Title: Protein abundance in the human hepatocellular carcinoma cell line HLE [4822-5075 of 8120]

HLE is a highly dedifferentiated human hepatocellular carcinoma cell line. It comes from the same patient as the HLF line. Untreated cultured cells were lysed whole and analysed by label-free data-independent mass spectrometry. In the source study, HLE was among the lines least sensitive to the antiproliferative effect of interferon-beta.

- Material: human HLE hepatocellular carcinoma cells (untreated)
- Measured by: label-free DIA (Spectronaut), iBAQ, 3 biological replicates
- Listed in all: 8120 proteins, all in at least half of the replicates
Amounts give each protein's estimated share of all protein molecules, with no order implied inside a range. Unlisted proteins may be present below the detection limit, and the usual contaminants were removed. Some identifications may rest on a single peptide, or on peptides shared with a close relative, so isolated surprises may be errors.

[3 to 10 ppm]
Gene	Description
AACS	Acetoacetyl-CoA synthetase
AASS	Alpha-aminoadipic semialdehyde synthase, mitochondrial
ACAP1	Arf-GAP with coiled-coil, ANK repeat and PH domain-containing protein 1
ACSS1	Acetyl-coenzyme A synthetase 2-like, mitochondrial
ADAM17	Disintegrin and metalloproteinase domain-containing protein 17
AFF4	AF4/FMR2 family member 4
AFTPH	Aftiphilin
ALKBH2	DNA oxidative demethylase ALKBH2
ALKBH3	Alpha-ketoglutarate-dependent dioxygenase alkB homolog 3
AMOTL2	Angiomotin-like protein 2
AMZ2	Archaemetzincin-2
ANAPC10	Anaphase-promoting complex subunit 10
ANTXR1	Anthrax toxin receptor 1
ARID2	AT-rich interactive domain-containing protein 2
ARSA	Arylsulfatase A
ARV1	Protein ARV1
ATAD2	ATPase family AAA domain-containing protein 2
ATF6	Cyclic AMP-dependent transcription factor ATF-6 alpha
ATG9A	Autophagy-related protein 9A
ATP2C1	Calcium-transporting ATPase type 2C member 1
BAZ2A	Bromodomain adjacent to zinc finger domain protein 2A
BBS1	BBSome complex member BBS1
BMI1	Polycomb complex protein BMI-1
BOD1L1	Biorientation of chromosomes in cell division protein 1-like 1
BRD7	Bromodomain-containing protein 7
BRPF3	Bromodomain and PHD finger-containing protein 3
BTAF1	TATA-binding protein-associated factor 172
CA13	Carbonic anhydrase 13
CALCOCO1	Calcium-binding and coiled-coil domain-containing protein 1
CAPN5	Calpain-5
CBLL1	E3 ubiquitin-protein ligase Hakai
CCNA2	Cyclin-A2
CD81	CD81 antigen
CDC7	Cell division cycle 7-related protein kinase
CDCA7L	Cell division cycle-associated 7-like protein
CDK12	Cyclin-dependent kinase 12
CDK16	Cyclin-dependent kinase 16
CFAP410	Cilia- and flagella-associated protein 410
CHCHD4	Mitochondrial intermembrane space import and assembly protein 40
CHML	Rab proteins geranylgeranyltransferase component A 2
CLCN7	H(+)/Cl(-) exchange transporter 7
CLN6	Ceroid-lipofuscinosis neuronal protein 6
CLSPN	Claspin
CNOT4	CCR4-NOT transcription complex subunit 4
COL6A2	Collagen alpha-2(VI) chain
COMTD1	Catechol O-methyltransferase domain-containing protein 1
COQ3	Ubiquinone biosynthesis O-methyltransferase, mitochondrial
COX11	Cytochrome c oxidase assembly protein COX11, mitochondrial
CPEB4	Cytoplasmic polyadenylation element-binding protein 4
CPTP	Ceramide-1-phosphate transfer protein
CRADD	Death domain-containing protein CRADD
CRELD2	Protein disulfide isomerase CRELD2
CRTC2	CREB-regulated transcription coactivator 2
CTDNEP1	CTD nuclear envelope phosphatase 1
CTIF	CBP80/20-dependent translation initiation factor
CTU1	Cytoplasmic tRNA 2-thiolation protein 1
CUEDC2	CUE domain-containing protein 2
CWC25	Pre-mRNA-splicing factor CWC25 homolog
CWF19L2	CWF19-like protein 2
CYBC1	Cytochrome b-245 chaperone 1
CYP1B1	Cytochrome P450 1B1
DHDDS	Dehydrodolichyl diphosphate synthase complex subunit DHDDS
DSP	Desmoplakin
DTNBP1	Dysbindin
DTX3L	E3 ubiquitin-protein ligase DTX3L
EIF1B	Eukaryotic translation initiation factor 1b
EIF4ENIF1	Eukaryotic translation initiation factor 4E transporter
ELAVL2	ELAV-like protein 2
EPS8L2	Epidermal growth factor receptor kinase substrate 8-like protein 2
ERBB2	Receptor tyrosine-protein kinase erbB-2
EZH2	Histone-lysine N-methyltransferase EZH2
FADS2	Acyl-CoA 6-desaturase
FAT1	Protocadherin Fat 1
FHL1	Four and a half LIM domains protein 1
FMNL3	Formin-like protein 3
FPGT	Fucose-1-phosphate guanylyltransferase
FRYL	Protein furry homolog-like
FUT8	Alpha-(1,6)-fucosyltransferase
FZD2	Frizzled-2
G6PC3	Glucose-6-phosphatase 3
GGA3	ADP-ribosylation factor-binding protein GGA3
GGACT	Gamma-glutamylaminecyclotransferase
GNA12	Guanine nucleotide-binding protein subunit alpha-12
GNB1L	Guanine nucleotide-binding protein subunit beta-like protein 1
GPALPP1	GPALPP motifs-containing protein 1
GPC1	Glypican-1
GPCPD1	Glycerophosphocholine phosphodiesterase GPCPD1
GRPEL2	GrpE protein homolog 2, mitochondrial
HAPLN1	Hyaluronan and proteoglycan link protein 1
HAUS6	HAUS augmin-like complex subunit 6
HDAC3	Histone deacetylase 3
HDDC3	Guanosine-3',5'-bis(diphosphate) 3'-pyrophosphohydrolase MESH1
HDHD3	Haloacid dehalogenase-like hydrolase domain-containing protein 3
HEATR6	HEAT repeat-containing protein 6
HSD17B7	3-keto-steroid reductase/17-beta-hydroxysteroid dehydrogenase 7
INTS5	Integrator complex subunit 5
IP6K1	Inositol hexakisphosphate kinase 1
IREB2	Iron-responsive element-binding protein 2
ITPRID2	Protein ITPRID2
ITSN1	Intersectin-1
JUNB	Transcription factor JunB
KCNMA1	Calcium-activated potassium channel subunit alpha-1
KDM8	Bifunctional peptidase and arginyl-hydroxylase JMJD5
KIAA2013	Uncharacterized protein KIAA2013
KNL1	Outer kinetochore KNL1 complex subunit KNL1
KNTC1	Kinetochore-associated protein 1
KXD1	KxDL motif-containing protein 1
LDB1	LIM domain-binding protein 1
LONP2	Lon protease homolog 2, peroxisomal
LPCAT3	Lysophospholipid acyltransferase 5
LPCAT4	Lysophospholipid acyltransferase LPCAT4
LRCH3	DISP complex protein LRCH3
MAGEA3	Melanoma-associated antigen 3
MAN2C1	Alpha-mannosidase 2C1
MAP2K7	Dual specificity mitogen-activated protein kinase kinase 7
MAPT	Microtubule-associated protein tau
MED8	Mediator of RNA polymerase II transcription subunit 8
MEF2D	Myocyte-specific enhancer factor 2D
MFN1	Mitofusin-1
MFSD10	Major facilitator superfamily domain-containing protein 10
MIB1	E3 ubiquitin-protein ligase MIB1
MICU1	Calcium uptake protein 1, mitochondrial
MIS12	Protein MIS12 homolog
MLLT11	Protein AF1q
MORC2	ATPase MORC2
MORC3	MORC family CW-type zinc finger protein 3
MOSPD2	Motile sperm domain-containing protein 2
MRPL42	Large ribosomal subunit protein mL42
MRPL51	Large ribosomal subunit protein mL51
MRPL52	Large ribosomal subunit protein mL52
MSRA	Mitochondrial peptide methionine sulfoxide reductase
MTERF3	Transcription termination factor 3, mitochondrial
MYO5A	Unconventional myosin-Va
MYO9B	Unconventional myosin-IXb
NABP1	SOSS complex subunit B2
NCK2	Cytoplasmic protein NCK2
NCOR1	Nuclear receptor corepressor 1
NDUFAF7	Protein arginine methyltransferase NDUFAF7, mitochondrial
NFIC	Nuclear factor 1 C-type
NKAPD1	Uncharacterized protein NKAPD1
NT5DC2	5'-nucleotidase domain-containing protein 2
NUB1	NEDD8 ultimate buster 1
NUP42	Nucleoporin NUP42
OCC1	Overexpressed in colon carcinoma 1 protein
OSBPL11	Oxysterol-binding protein-related protein 11
OTUD5	OTU domain-containing protein 5
PANK3	Pantothenate kinase 3
PBRM1	Protein polybromo-1
PCDHB2	Protocadherin beta-2
PDCD4	Programmed cell death protein 4
PEDS1	Plasmanylethanolamine desaturase 1
PET100	Protein PET100 homolog, mitochondrial
PEX19	Peroxisomal biogenesis factor 19
PEX3	Peroxisomal biogenesis factor 3
PGGT1B	Geranylgeranyl transferase type-1 subunit beta
PGS1	CDP-diacylglycerol--glycerol-3-phosphate 3-phosphatidyltransferase, mitochondrial
PHF14	PHD finger protein 14
PHKB	Phosphorylase b kinase regulatory subunit beta
PIGG	GPI ethanolamine phosphate transferase 2, catalytic subunit
PIK3R4	Phosphoinositide 3-kinase regulatory subunit 4
PIP4P1	Type 1 phosphatidylinositol 4,5-bisphosphate 4-phosphatase
PITPNM1	Membrane-associated phosphatidylinositol transfer protein 1
POGLUT2	Protein O-glucosyltransferase 2
POLD4	DNA polymerase delta subunit 4
POLR3B	DNA-directed RNA polymerase III subunit RPC2
POSTN	Periostin
PPP4R3A	Serine/threonine-protein phosphatase 4 regulatory subunit 3A
PRKD2	Serine/threonine-protein kinase D2
PRPF18	Pre-mRNA-splicing factor 18
PRXL2C	Peroxiredoxin-like 2C
PTDSS1	Phosphatidylserine synthase 1
PTP4A2	Protein tyrosine phosphatase type IVA 2
PTPMT1	Phosphatidylglycerophosphatase and protein-tyrosine phosphatase 1
PTPRF	Receptor-type tyrosine-protein phosphatase F
PTPRM	Receptor-type tyrosine-protein phosphatase mu
RAB27A	Ras-related protein Rab-27A
RAD1	Cell cycle checkpoint protein RAD1
RARS2	Probable arginine--tRNA ligase, mitochondrial
RASA3	Ras GTPase-activating protein 3
RBM15B	Putative RNA-binding protein 15B
RBM45	RNA-binding protein 45
RFX1	MHC class II regulatory factor RFX1
RHBDF1	Inactive rhomboid protein 1
RIC8B	Chaperone Ric-8B
RIPOR1	Rho family-interacting cell polarization regulator 1
RNF138	E3 ubiquitin-protein ligase RNF138
RPP14	Ribonuclease P protein subunit p14
RPS6KB2	Ribosomal protein S6 kinase beta-2
RRM2B	Ribonucleoside-diphosphate reductase subunit M2 B
RSRC1	Serine/Arginine-related protein 53
RUFY2	RUN and FYVE domain-containing protein 2
SAC3D1	SAC3 domain-containing protein 1
SAMD4B	Protein Smaug homolog 2
SAP130	Histone deacetylase complex subunit SAP130
SCFD2	Sec1 family domain-containing protein 2
SH3D19	SH3 domain-containing protein 19
SIK3	Serine/threonine-protein kinase SIK3
SLC25A32	Solute carrier family 25 member 32
SLC35E1	Solute carrier family 35 member E1
SMARCAL1	SWI/SNF-related matrix-associated actin-dependent regulator of chromatin subfamily A-like protein 1
SMIM13	Small integral membrane protein 13
SMURF2	E3 ubiquitin-protein ligase SMURF2
SNIP1	Smad nuclear-interacting protein 1
SNX18	Sorting nexin-18
SP3	Transcription factor Sp3
SPP1	Osteopontin
SPTY2D1	Protein SPT2 homolog
SRSF4	Serine/arginine-rich splicing factor 4
STARD7	StAR-related lipid transfer protein 7, mitochondrial
SUMO3	Small ubiquitin-related modifier 3
SUPT7L	STAGA complex 65 subunit gamma
SYNRG	Synergin gamma
TACC2	Transforming acidic coiled-coil-containing protein 2
TADA3	Transcriptional adapter 3
TAF12	Transcription initiation factor TFIID subunit 12
TAF6L	TAF6-like RNA polymerase II p300/CBP-associated factor-associated factor 65 kDa subunit 6L
TAF9B	Transcription initiation factor TFIID subunit 9B
TASOR	Protein TASOR
TCF12	Transcription factor 12
TENM3	Teneurin-3
TENT4B	Terminal nucleotidyltransferase 4B
TGS1	Trimethylguanosine synthase
TIMM17A	Mitochondrial import inner membrane translocase subunit Tim17-A
TMEM14C	Transmembrane protein 14C
TMEM19	Transmembrane protein 19
TMUB2	Transmembrane and ubiquitin-like domain-containing protein 2
TNFRSF10A	Tumor necrosis factor receptor superfamily member 10A
TRABD	TraB domain-containing protein
TRAFD1	TRAF-type zinc finger domain-containing protein 1
TRIM33	E3 ubiquitin-protein ligase TRIM33
TRMT11	tRNA (guanine(10)-N(2))-methyltransferase TRMT11
TRNAU1AP	tRNA selenocysteine 1-associated protein 1
TRPT1	tRNA 2'-phosphotransferase 1
TSC2	Tuberin
TSR3	18S rRNA aminocarboxypropyltransferase
TXNDC15	Thioredoxin domain-containing protein 15
UBE2D3	Ubiquitin-conjugating enzyme E2 D3
UBE2J1	Ubiquitin-conjugating enzyme E2 J1
UBP1	Upstream-binding protein 1
USP22	Ubiquitin carboxyl-terminal hydrolase 22
VASN	Vasorin
VCAM1	Vascular cell adhesion protein 1
WDR41	WD repeat-containing protein 41
WIZ	Protein Wiz
WWC1	Protein KIBRA
XRN1	5'-3' exoribonuclease 1
XYLB	Xylulose kinase
ZC3H7A	Zinc finger CCCH domain-containing protein 7A
ZCCHC10	Zinc finger CCHC domain-containing protein 10
ZFP91	E3 ubiquitin-protein ligase ZFP91
ZMIZ2	Zinc finger MIZ domain-containing protein 2
ZNF148	Zinc finger protein 148
ZNF281	Zinc finger protein 281
ZNF384	Zinc finger protein 384